# Whole-cell proteome of untreated vancomycin-intermediate Staphylococcus aureus JKD6008 in Mueller-Hinton broth (1 to 285 of 570)

JKD6008 is a clinical vancomycin-intermediate S. aureus (VISA) isolate that arose from a methicillin-resistant parent strain and has a thickened cell wall. Cultures were grown in Mueller-Hinton medium to mid-exponential phase without antibiotic, and the cells were lysed by bead beating. Soluble proteins were measured by label-free mass spectrometry.

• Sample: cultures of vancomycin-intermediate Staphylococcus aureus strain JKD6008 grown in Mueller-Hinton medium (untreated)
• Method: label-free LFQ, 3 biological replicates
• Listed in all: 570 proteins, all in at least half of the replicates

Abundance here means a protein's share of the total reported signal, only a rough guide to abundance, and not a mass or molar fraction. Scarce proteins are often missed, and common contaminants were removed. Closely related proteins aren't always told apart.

| Rank | Symbol | Accession | Description | Amount (%) |
| --- | --- | --- | --- | --- |
| 1 | tuf | Q6GJC0 | Elongation factor Tu | 5.7 |
| 2 | SAV0840 | Q99VG5 | UPF0337 protein SAV0840 | 2.7 |
| 3 | SA1975.1 | Q99S93 | UPF0457 protein SA1975.1 | 2.5 |
| 4 | tsf | P99171 | Elongation factor Ts | 2.2 |
| 5 | hup | Q99U17 | DNA-binding protein HU | 2 |
| 6 | sucC | Q6GHJ0 | Succinate--CoA ligase [ADP-forming] subunit beta | 1.9 |
| 7 | rplL | Q6GBU7 | Large ribosomal subunit protein bL12 | 1.8 |
| 8 | rplW | Q99S23 | Large ribosomal subunit protein uL23 | 1.5 |
| 9 | rpsG | Q6GJC2 | Small ribosomal subunit protein uS7 | 1.3 |
| 10 | rplR | Q99S37 | Large ribosomal subunit protein uL18 | 1.3 |
| 11 | rplB | Q6GEI6 | Large ribosomal subunit protein uL2 | 1.3 |
| 12 | sucD | Q8NX01 | Succinate--CoA ligase [ADP-forming] subunit alpha | 1.2 |
| 13 | eno | Q6GIL4 | Enolase | 1.1 |
| 14 | cspA | Q7A5P3 | Cold shock protein CspA | 1 |
| 15 | rpsC | Q6GEI9 | Small ribosomal subunit protein uS3 | 0.96 |
| 16 | asp23 | Q6GEP7 | Alkaline shock protein 23 | 0.92 |
| 17 | rocA | Q8NUR2 | 1-pyrroline-5-carboxylate dehydrogenase | 0.9 |
| 18 | rpsH | Q6GEJ7 | Small ribosomal subunit protein uS8 | 0.9 |
| 19 | fabI | Q6GI75 | Enoyl-[acyl-carrier-protein] reductase [NADPH] FabI | 0.89 |
| 20 | SAV1845 | Q99T33 | UPF0342 protein SAV1845 | 0.86 |
| 21 | rpsT | Q99TR3 | Small ribosomal subunit protein bS20 | 0.8 |
| 22 | rpsP | Q6GHJ7 | Small ribosomal subunit protein bS16 | 0.78 |
| 23 | aspS | Q6GG73 | Aspartate--tRNA ligase | 0.77 |
| 24 | rpsS | Q6GEI7 | Small ribosomal subunit protein uS19 | 0.76 |
| 25 | esxA | Q99WU4 | Type VII secretion system extracellular protein A | 0.72 |
| 26 | SAV1739 | Q99TC5 | UPF0478 protein SAV1739 | 0.72 |
| 27 | icd | Q8NW61 | Isocitrate dehydrogenase [NADP] | 0.71 |
| 28 | rplO | Q6GEK2 | Large ribosomal subunit protein uL15 | 0.7 |
| 29 | rpsE | A6QJ75 | Small ribosomal subunit protein uS5 | 0.67 |
| 30 | ndk | Q6GGU2 | Nucleoside diphosphate kinase | 0.66 |
| 31 | pdhC | Q8NX76 | Dihydrolipoyllysine-residue acetyltransferase component of pyruvate dehydrogenase complex | 0.65 |
| 32 | pflB | Q99WZ7 | Formate acetyltransferase | 0.64 |
| 33 | gapA1 | Q6GIL8 | Glyceraldehyde-3-phosphate dehydrogenase 1 | 0.62 |
| 34 | fba | Q6GEV0 | Fructose-bisphosphate aldolase | 0.58 |
| 35 | glmS | Q8NVE6 | Glutamine--fructose-6-phosphate aminotransferase [isomerizing] | 0.56 |
| 36 | acnA | Q6G9K9 | Aconitate hydratase A | 0.56 |
| 37 | fusA | Q6GJC1 | Elongation factor G | 0.55 |
| 38 | mqo2 | Q8NUM4 | Probable malate:quinone oxidoreductase 2 | 0.55 |
| 39 | gapA2 | Q6G8N9 | Glyceraldehyde-3-phosphate dehydrogenase 2 | 0.54 |
| 40 | rpsJ | Q931G5 | Small ribosomal subunit protein uS10 | 0.54 |
| 41 | atpD | Q6GEX2 | ATP synthase subunit beta | 0.54 |
| 42 | dnaK | Q6GGC0 | Chaperone protein DnaK | 0.54 |
| 43 | rplY | Q99WA2 | Large ribosomal subunit protein bL25 | 0.52 |
| 44 | rpsQ | Q99S30 | Small ribosomal subunit protein uS17 | 0.51 |
| 45 | pdhD | Q6GHY9 | Dihydrolipoyl dehydrogenase | 0.5 |
| 46 | pdhB | Q6GHZ1 | Pyruvate dehydrogenase E1 component subunit beta | 0.49 |
| 47 | gcvPB | Q8NWD0 | Probable glycine dehydrogenase (decarboxylating) subunit 2 | 0.49 |
| 48 | rplM | Q99S51 | Large ribosomal subunit protein uL13 | 0.48 |
| 49 | rplE | Q99S33 | Large ribosomal subunit protein uL5 | 0.48 |
| 50 | tig | Q6G8Q0 | Trigger factor | 0.46 |
| 51 | pyk | Q99TG5 | Pyruvate kinase | 0.46 |
| 52 | pckA | Q8NVZ8 | Phosphoenolpyruvate carboxykinase (ATP) | 0.46 |
| 53 | rpmD | Q6GEK1 | Large ribosomal subunit protein uL30 | 0.45 |
| 54 | atpF | Q99SF1 | ATP synthase subunit b | 0.45 |
| 55 | SAV0968 | Q99VC2 | Uncharacterized protein SAV0968 | 0.45 |
| 56 | greA | Q6GG93 | Transcription elongation factor GreA | 0.44 |
| 57 | rpsB | Q6GHH9 | Small ribosomal subunit protein uS2 | 0.44 |
| 58 | ftsZ | Q6GHP9 | Cell division protein FtsZ | 0.42 |
| 59 | pdp | Q99SC3 | Pyrimidine-nucleoside phosphorylase | 0.4 |
| 60 | rocD2 | Q6GAW9 | Ornithine aminotransferase 2 | 0.39 |
| 61 | gcvPA | Q8NWC9 | Probable glycine dehydrogenase (decarboxylating) subunit 1 | 0.39 |
| 62 | pdxS | Q6GJF0 | Pyridoxal 5'-phosphate synthase subunit PdxS | 0.38 |
| 63 | odhB | Q8NWR7 | Dihydrolipoyllysine-residue succinyltransferase component of 2-oxoglutarate dehydrogenase complex | 0.38 |
| 64 | rpsK | Q6GEK8 | Small ribosomal subunit protein uS11 | 0.38 |
| 65 | pdhA | Q820A6 | Pyruvate dehydrogenase E1 component subunit alpha | 0.38 |
| 66 | ptsH | Q6GI02 | Phosphocarrier protein HPr | 0.38 |
| 67 | prs | Q6GJH1 | Ribose-phosphate pyrophosphokinase | 0.38 |
| 68 | pta | Q5HI88 | Phosphate acetyltransferase | 0.37 |
| 69 | gltX | Q6GJE1 | Glutamate--tRNA ligase | 0.37 |
| 70 | rplS | Q8NX05 | Large ribosomal subunit protein bL19 | 0.36 |
| 71 | SAV1710 | Q99TF3 | Putative universal stress protein SAV1710 | 0.36 |
| 72 | rplC | Q6GEI3 | Large ribosomal subunit protein uL3 | 0.35 |
| 73 | folD | Q8NX95 | Bifunctional protein FolD | 0.35 |
| 74 | mgrA | Q99VT5 | HTH-type transcriptional regulator MgrA | 0.35 |
| 75 | SAOUHSC_00336 | Q2G124 | Probable acetyl-CoA acyltransferase | 0.35 |
| 76 | fumC | Q5HES4 | Fumarate hydratase class II | 0.34 |
| 77 | ldh2 | Q8NUM9 | L-lactate dehydrogenase 2 | 0.34 |
| 78 | asnS | Q6GGV5 | Asparagine--tRNA ligase | 0.34 |
| 79 | rplJ | Q6GJC9 | Large ribosomal subunit protein uL10 | 0.33 |
| 80 | rplA | Q6GJD0 | Large ribosomal subunit protein uL1 | 0.33 |
| 81 | atpA | Q6GEX0 | ATP synthase subunit alpha | 0.33 |
| 82 | rplP | Q99S28 | Large ribosomal subunit protein uL16 | 0.32 |
| 83 | rpmF | Q6GHV8 | Large ribosomal subunit protein bL32 | 0.32 |
| 84 | ackA | Q99TF2 | Acetate kinase | 0.32 |
| 85 | trxA | Q6GHU0 | Thioredoxin | 0.31 |
| 86 | MW0363 | Q8NY72 | UPF0355 protein MW0363 | 0.31 |
| 87 | atpC | Q6GEX3 | ATP synthase epsilon chain | 0.31 |
| 88 | ldh1 | Q6GK73 | L-lactate dehydrogenase 1 | 0.3 |
| 89 | rplF | Q99S36 | Large ribosomal subunit protein uL6 | 0.3 |
| 90 | ahpC | Q6GJR7 | Alkyl hydroperoxide reductase C | 0.3 |
| 91 | srrA | Q9L524 | Transcriptional regulatory protein SrrA | 0.3 |
| 92 | ble | Q99XE5 | Bleomycin resistance protein | 0.29 |
| 93 | aldA | Q6GKD8 | Putative aldehyde dehydrogenase AldA | 0.29 |
| 94 | glyQS | Q6GGD5 | Glycine--tRNA ligase | 0.29 |
| 95 | glnA | Q6G9Q4 | Glutamine synthetase | 0.28 |
| 96 | ezrA | Q8NW47 | Septation ring formation regulator EzrA | 0.28 |
| 97 | pgk | Q6GIL7 | Phosphoglycerate kinase | 0.28 |
| 98 | SACOL0596 | Q5HIC5 | Putative pyridoxal phosphate-dependent acyltransferase | 0.27 |
| 99 | rplK | Q6GJD1 | Large ribosomal subunit protein uL11 | 0.27 |
| 100 | fhs | Q2G296 | Formate--tetrahydrofolate ligase | 0.26 |
| 101 | rsmH | Q6GHQ6 | Ribosomal RNA small subunit methyltransferase H | 0.26 |
| 102 | rpsI | Q6GEL8 | Small ribosomal subunit protein uS9 | 0.26 |
| 103 | rplV | Q99S26 | Large ribosomal subunit protein uL22 | 0.25 |
| 104 | rplN | Q99S31 | Large ribosomal subunit protein uL14 | 0.25 |
| 105 | fabF | Q99VA6 | 3-oxoacyl-[acyl-carrier-protein] synthase 2 | 0.25 |
| 106 | rpmC | Q6GEJ1 | Large ribosomal subunit protein uL29 | 0.25 |
| 107 | rpsF | Q6GJV3 | Small ribosomal subunit protein bS6 | 0.25 |
| 108 | nusG | Q6GJD2 | Transcription termination/antitermination protein NusG | 0.25 |
| 109 | rpoC | Q6GBU4 | DNA-directed RNA polymerase subunit beta' | 0.24 |
| 110 | tarI1 | Q99WW8 | Ribitol-5-phosphate cytidylyltransferase 1 | 0.24 |
| 111 | ftsA | Q8NX33 | Cell division protein FtsA | 0.24 |
| 112 | thrS | Q8NW68 | Threonine--tRNA ligase | 0.23 |
| 113 | sodA | Q6GGE6 | Superoxide dismutase [Mn/Fe] 1 | 0.23 |
| 114 | fabD | Q99UN8 | Malonyl CoA-acyl carrier protein transacylase | 0.23 |
| 115 | infA | Q6GEK5 | Translation initiation factor IF-1 | 0.22 |
| 116 | ppaC | Q6GFD7 | Probable manganese-dependent inorganic pyrophosphatase | 0.22 |
| 117 | rpsA | Q8NWM8 | Small ribosomal subunit protein bS1 | 0.22 |
| 118 | SAV0954 | Q99VD4 | Putative peptidyl-prolyl cis-trans isomerase | 0.22 |
| 119 | rpoB | Q932F8 | DNA-directed RNA polymerase subunit beta | 0.22 |
| 120 | ald2 | Q8NW54 | Alanine dehydrogenase 2 | 0.22 |
| 121 | acpP | Q6GHK3 | Acyl carrier protein | 0.21 |
| 122 | purB | Q99SX9 | Adenylosuccinate lyase | 0.21 |
| 123 | gcvT | Q6G929 | Aminomethyltransferase | 0.21 |
| 124 | tkt | Q6G9L6 | Transketolase | 0.21 |
| 125 | rpmE2 | Q6GEV5 | Large ribosomal subunit protein bL31B | 0.21 |
| 126 | prsA | Q6G894 | Foldase protein PrsA | 0.21 |
| 127 | tpiA | Q6GIL6 | Triosephosphate isomerase | 0.21 |
| 128 | qacA | P0A0J9 | Antiseptic resistance protein | 0.2 |
| 129 | murA2 | Q5HE76 | UDP-N-acetylglucosamine 1-carboxyvinyltransferase 2 | 0.2 |
| 130 | SAV2305 | Q99RW8 | Putative 2-hydroxyacid dehydrogenase SAV2305 | 0.2 |
| 131 | adk | Q6GEK4 | Adenylate kinase | 0.2 |
| 132 | clpL | Q8NUR7 | ATP-dependent Clp protease ATP-binding subunit ClpL | 0.2 |
| 133 | rpsD | Q6G8K8 | Small ribosomal subunit protein uS4 | 0.19 |
| 134 | lysS | Q8NXZ0 | Lysine--tRNA ligase | 0.19 |
| 135 | ebpS | Q5HFU2 | Elastin-binding protein EbpS | 0.19 |
| 136 | gnd | Q931R3 | 6-phosphogluconate dehydrogenase, decarboxylating | 0.19 |
| 137 | cysK | Q6GJF8 | Cysteine synthase | 0.19 |
| 138 | infB | Q5HGG2 | Translation initiation factor IF-2 | 0.19 |
| 139 | rplQ | Q99S46 | Large ribosomal subunit protein bL17 | 0.19 |
| 140 | rplU | Q99TK6 | Large ribosomal subunit protein bL21 | 0.19 |
| 141 | ptsI | Q99V14 | Phosphoenolpyruvate-protein phosphotransferase | 0.18 |
| 142 | tarJ | Q2G1B9 | Ribulose-5-phosphate reductase 1 | 0.18 |
| 143 | ldhD | Q5HD29 | D-lactate dehydrogenase | 0.18 |
| 144 | clpP | Q6GIM3 | ATP-dependent Clp protease proteolytic subunit | 0.18 |
| 145 | SAV0570 | Q99W39 | 3-hexulose-6-phosphate synthase | 0.18 |
| 146 | ilvE | Q6GBT3 | Probable branched-chain-amino-acid aminotransferase | 0.18 |
| 147 | rpsL | Q6GJC3 | Small ribosomal subunit protein uS12 | 0.17 |
| 148 | ccpA | Q8NW33 | Catabolite control protein A | 0.17 |
| 149 | SAV0941 | Q99VE0 | Type II NADH:quinone oxidoreductase | 0.17 |
| 150 | rplX | Q6GEJ4 | Large ribosomal subunit protein uL24 | 0.17 |
| 151 | mnmG | Q6GD93 | tRNA uridine 5-carboxymethylaminomethyl modification enzyme MnmG | 0.17 |
| 152 | SAR0478 | Q6GJJ4 | Nucleoid-associated protein SAR0478 | 0.17 |
| 153 | grpE | Q8NWA9 | Protein GrpE | 0.17 |
| 154 | SAV0553 | Q99W56 | Uncharacterized epimerase/dehydratase SAV0553 | 0.16 |
| 155 | adh | Q8NXU1 | Alcohol dehydrogenase | 0.16 |
| 156 | folE2 | Q8NXX2 | GTP cyclohydrolase FolE2 | 0.16 |
| 157 | guaA | Q8NY69 | GMP synthase [glutamine-hydrolyzing] | 0.16 |
| 158 | serS | Q6GKT6 | Serine--tRNA ligase | 0.16 |
| 159 | deoC2 | Q8NVF5 | Deoxyribose-phosphate aldolase 2 | 0.16 |
| 160 | dltA | Q6GAZ4 | D-alanine--D-alanyl carrier protein ligase | 0.16 |
| 161 | sigA | Q99TT5 | RNA polymerase sigma factor SigA | 0.16 |
| 162 | guaB | Q8NY70 | Inosine-5'-monophosphate dehydrogenase | 0.16 |
| 163 | rpoA | Q6GEK9 | DNA-directed RNA polymerase subunit alpha | 0.16 |
| 164 | glpK | Q8NWX7 | Glycerol kinase | 0.16 |
| 165 | trxB | Q6GIM7 | Thioredoxin reductase | 0.16 |
| 166 | glmU | Q2YVU6 | Bifunctional protein GlmU | 0.15 |
| 167 | valS | Q99TJ8 | Valine--tRNA ligase | 0.15 |
| 168 | rplD | Q6G772 | Large ribosomal subunit protein uL4 | 0.15 |
| 169 | hemL1 | Q5HFA5 | Glutamate-1-semialdehyde 2,1-aminomutase 1 | 0.15 |
| 170 | dltC | A5IRB2 | D-alanyl carrier protein | 0.15 |
| 171 | gatB | Q6G834 | Aspartyl/glutamyl-tRNA(Asn/Gln) amidotransferase subunit B | 0.14 |
| 172 | clpC | Q99W78 | ATP-dependent Clp protease ATP-binding subunit ClpC | 0.14 |
| 173 | floA | Q99TS3 | Flotillin-like protein FloA | 0.14 |
| 174 | SAR0680 | Q6GJ02 | Probable transcriptional regulatory protein SAR0680 | 0.14 |
| 175 | gatA | Q5HEM2 | Glutamyl-tRNA(Gln) amidotransferase subunit A | 0.14 |
| 176 | map | Q6GFG9 | Methionine aminopeptidase | 0.14 |
| 177 | SACOL1020 | Q5HH71 | Putative phosphoesterase SACOL1020 | 0.14 |
| 178 | SAV0846 | Q99VF9 | Iron-sulfur cluster assembly SufBD family protein SAV0846 | 0.14 |
| 179 | dnaJ | Q6GGC1 | Chaperone protein DnaJ | 0.14 |
| 180 | arg | P60088 | Arginase | 0.14 |
| 181 | ybeY | Q6GGD0 | Endoribonuclease YbeY | 0.14 |
| 182 | menB | Q6GI37 | 1,4-dihydroxy-2-naphthoyl-CoA synthase | 0.14 |
| 183 | odhA | Q8NWR6 | 2-oxoglutarate dehydrogenase E1 component | 0.14 |
| 184 | atl | Q5HH31 | Bifunctional autolysin | 0.14 |
| 185 | dltD | Q2FZW3 | Protein DltD | 0.13 |
| 186 | rpsM | Q6GEK7 | Small ribosomal subunit protein uS13 | 0.13 |
| 187 | argS | Q8NXT8 | Arginine--tRNA ligase | 0.13 |
| 188 | groEL | Q5HEH2 | Chaperonin GroEL | 0.13 |
| 189 | qoxB | Q99V37 | Probable quinol oxidase subunit 1 | 0.13 |
| 190 | SAV2122 | Q99SD6 | Putative aldehyde dehydrogenase | 0.13 |
| 191 | metK | Q8NVZ9 | S-adenosylmethionine synthase | 0.13 |
| 192 | pyrH | Q6GHH7 | Uridylate kinase | 0.13 |
| 193 | carA | Q6GHN3 | Carbamoyl phosphate synthase small chain | 0.12 |
| 194 | pnp | Q99UJ8 | Polyribonucleotide nucleotidyltransferase | 0.12 |
| 195 | msrB | Q6GGY4 | Peptide methionine sulfoxide reductase MsrB | 0.12 |
| 196 | hpf | Q99VM3 | Ribosome hibernation promotion factor | 0.12 |
| 197 | glmM | Q5HE43 | Phosphoglucosamine mutase | 0.12 |
| 198 | glpD | Q99UH2 | Aerobic glycerol-3-phosphate dehydrogenase | 0.12 |
| 199 | pyrC | Q6GA12 | Dihydroorotase | 0.12 |
| 200 | fda | Q6GDJ7 | Fructose-bisphosphate aldolase class 1 | 0.12 |
| 201 | lipA | Q2YWR5 | Lipoyl synthase | 0.12 |
| 202 | ileS | Q6GHP2 | Isoleucine--tRNA ligase | 0.12 |
| 203 | frr | Q6GHH6 | Ribosome-recycling factor | 0.12 |
| 204 | upp | Q6GEW3 | Uracil phosphoribosyltransferase | 0.12 |
| 205 | SACOL2301 | Q5HDP9 | Putative formate dehydrogenase SACOL2301 | 0.11 |
| 206 | pyrG | Q6GEU8 | CTP synthase | 0.11 |
| 207 | lepA | Q6GGB6 | Elongation factor 4 | 0.11 |
| 208 | crr | Q93P61 | PTS system glucose-specific EIIA component | 0.11 |
| 209 | ahpF | Q5HIR6 | Alkyl hydroperoxide reductase subunit F | 0.11 |
| 210 | SAV0385 | P60854 | Uncharacterized protein SAV0385 | 0.11 |
| 211 | knt | P05057 | Aminoglycoside nucleotidyltransferase (4') | 0.1 |
| 212 | fbp | Q5HD37 | Fructose-1,6-bisphosphatase class 3 | 0.1 |
| 213 | rpsU | Q6GGC5 | Small ribosomal subunit protein bS21 | 0.1 |
| 214 | walR | Q9RDT5 | Transcriptional regulatory protein WalR | 0.1 |
| 215 | gyrB | Q6GKU0 | DNA gyrase subunit B | 0.1 |
| 216 | femB | Q8NWU0 | Aminoacyltransferase FemB | 0.1 |
| 217 | rpmA | Q931Q3 | Large ribosomal subunit protein bL27 | 0.1 |
| 218 | chdC | Q99W24 | Coproheme decarboxylase | 0.1 |
| 219 | cna | Q53654 | Collagen adhesin | 0.1 |
| 220 | gpsB | Q99U42 | Cell cycle protein GpsB | 0.099 |
| 221 | SA1572 | Q7A522 | Putative dipeptidase SA1572 | 0.099 |
| 222 | efp | Q6GGH0 | Elongation factor P | 0.098 |
| 223 | proS | Q2G1Z4 | Proline--tRNA ligase | 0.098 |
| 224 | carB | Q6GA10 | Carbamoyl phosphate synthase large chain | 0.097 |
| 225 | MW1315 | Q8NWR0 | DegV domain-containing protein MW1315 | 0.096 |
| 226 | murC | Q6GFW8 | UDP-N-acetylmuramate--L-alanine ligase | 0.095 |
| 227 | ddl | Q5HEB7 | D-alanine--D-alanine ligase | 0.094 |
| 228 | cpfC | Q6G8A3 | Coproporphyrin III ferrochelatase | 0.094 |
| 229 | xpt | Q99WJ1 | Xanthine phosphoribosyltransferase | 0.094 |
| 230 | murA1 | Q931H5 | UDP-N-acetylglucosamine 1-carboxyvinyltransferase 1 | 0.094 |
| 231 | glyA | Q6GEW2 | Serine hydroxymethyltransferase | 0.092 |
| 232 | purM | Q6GI13 | Phosphoribosylformylglycinamidine cyclo-ligase | 0.091 |
| 233 | scdA | Q6GK53 | Iron-sulfur cluster repair protein ScdA | 0.091 |
| 234 | SAV1514 | Q99TX9 | Bacilliredoxin SAV1514 | 0.09 |
| 235 | SACOL1115 | Q5HGX8 | UPF0637 protein SACOL1115 | 0.089 |
| 236 | panB | Q6GDK4 | 3-methyl-2-oxobutanoate hydroxymethyltransferase | 0.089 |
| 237 | MW1862 | Q8NVS2 | Uncharacterized protein MW1862 | 0.089 |
| 238 | der | Q6GGT6 | GTPase Der | 0.087 |
| 239 | SACOL2488 | Q5HD73 | Uncharacterized oxidoreductase SACOL2488 | 0.086 |
| 240 | crtP | Q2YWE5 | 4,4'-diaponeurosporene oxygenase | 0.085 |
| 241 | infC | Q6G8P5 | Translation initiation factor IF-3 | 0.083 |
| 242 | sceD | Q8NVH0 | Probable transglycosylase SceD | 0.082 |
| 243 | sarA | Q7A732 | Transcriptional regulator SarA | 0.081 |
| 244 | SAV0828 | Q99VH8 | Organic hydroperoxide resistance protein-like | 0.081 |
| 245 | rpoZ | Q6GHM5 | DNA-directed RNA polymerase subunit omega | 0.081 |
| 246 | clpX | Q8NW72 | ATP-dependent Clp protease ATP-binding subunit ClpX | 0.081 |
| 247 | mqo1 | Q6GE66 | Probable malate:quinone oxidoreductase 1 | 0.079 |
| 248 | hchA | Q5HIC4 | Protein/nucleic acid deglycase HchA | 0.079 |
| 249 | ptsG | Q8NYM1 | PTS system glucose-specific EIICBA component | 0.078 |
| 250 | gatC | Q6GFF6 | Aspartyl/glutamyl-tRNA(Asn/Gln) amidotransferase subunit C | 0.078 |
| 251 | rplT | Q6GG27 | Large ribosomal subunit protein bL20 | 0.078 |
| 252 | pfkA | Q6GG08 | ATP-dependent 6-phosphofructokinase | 0.077 |
| 253 | SAR1965 | Q6GFI2 | Uncharacterized protein SAR1965 | 0.077 |
| 254 | nfrA | Q5HIR4 | NADPH-dependent oxidoreductase | 0.077 |
| 255 | fabG | Q6GHK4 | 3-oxoacyl-[acyl-carrier-protein] reductase FabG | 0.077 |
| 256 | rbfA | Q6GHG5 | Ribosome-binding factor A | 0.076 |
| 257 | metG | Q5HII6 | Methionine--tRNA ligase | 0.076 |
| 258 | SAV1226 | Q99UP2 | Uncharacterized protein SAV1226 | 0.076 |
| 259 | SAV1428 | Q99U60 | Bacilliredoxin SAV1428 | 0.073 |
| 260 | pbp | P07944 | Beta-lactam-inducible penicillin-binding protein | 0.072 |
| 261 | murD | Q8NX35 | UDP-N-acetylmuramoylalanine--D-glutamate ligase | 0.071 |
| 262 | spsB | Q6GAW1 | Signal peptidase IB | 0.07 |
| 263 | dnaN | Q6GKU3 | Beta sliding clamp | 0.069 |
| 264 | rnj1 | Q99V09 | Ribonuclease J 1 | 0.068 |
| 265 | nfo | Q6G909 | Probable endonuclease 4 | 0.068 |
| 266 | lyrA | Q99RT8 | Lysostaphin resistance protein A | 0.067 |
| 267 | SAV2204 | Q99S65 | Uncharacterized hydrolase SAV2204 | 0.067 |
| 268 | tyrS | Q99TD5 | Tyrosine--tRNA ligase | 0.067 |
| 269 | rnj2 | Q99UJ7 | Ribonuclease J 2 | 0.067 |
| 270 | rsbW | Q6GF08 | Serine-protein kinase RsbW | 0.066 |
| 271 | leuS | Q5HF16 | Leucine--tRNA ligase | 0.066 |
| 272 | gcvH | Q2YWP4 | Glycine cleavage system H protein | 0.066 |
| 273 | SAV2523 | Q99RB2 | Putative NAD(P)H nitroreductase SAV2523 | 0.065 |
| 274 | luxS | Q6GEU1 | S-ribosylhomocysteine lyase | 0.064 |
| 275 | alaS | Q8NW87 | Alanine--tRNA ligase | 0.064 |
| 276 | arcA | Q8NUK7 | Arginine deiminase | 0.064 |
| 277 | fabH | Q8NXE2 | Beta-ketoacyl-[acyl-carrier-protein] synthase III | 0.064 |
| 278 | rplI | Q6GKT0 | Large ribosomal subunit protein bL9 | 0.063 |
| 279 | atpH | Q6G7K4 | ATP synthase subunit delta | 0.063 |
| 280 | gluD | Q99VD0 | NAD-specific glutamate dehydrogenase | 0.063 |
| 281 | SAV1028 | A0A0H3JR16 | Lipoate--protein ligase 1 | 0.062 |
| 282 | femA | Q99UA7 | Aminoacyltransferase FemA | 0.062 |
| 283 | ligA | Q9AIU7 | DNA ligase | 0.061 |
| 284 | gpsA | Q8NWM9 | Glycerol-3-phosphate dehydrogenase [NAD(P)+] | 0.061 |
| 285 | tarS | A0A0H3JVA1 | Poly(ribitol-phosphate) beta-N-acetylglucosaminyltransferase TarS | 0.061 |

The most abundant proteins are the translation elongation factors Tu and Ts and many ribosomal proteins. Next come enzymes of central carbon metabolism, including glycolytic enzymes, pyruvate dehydrogenase subunits and the TCA-cycle succinyl-CoA ligase. The general stress protein Asp23 and the nucleoid protein HU also rank high, as expected for growing staphylococci.